## snw1 SNW domain-containing protein 1, Danio rerio [Q6DRP3]

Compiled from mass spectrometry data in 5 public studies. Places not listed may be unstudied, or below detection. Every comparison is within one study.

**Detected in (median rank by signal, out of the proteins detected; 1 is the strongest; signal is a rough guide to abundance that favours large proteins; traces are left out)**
- larval trunk	no. 700 of 5700 (1 study)
- endothelial cells	no. 1300 of 2000 (1 study)
- PAC2 cells	no. 2500 of 6400 (1 study)
- atrium	no. 2300 of 5300 (1 study)
- liver	no. 2400 of 5200 (1 study)
- ventricle	no. 2500 of 5000 (1 study)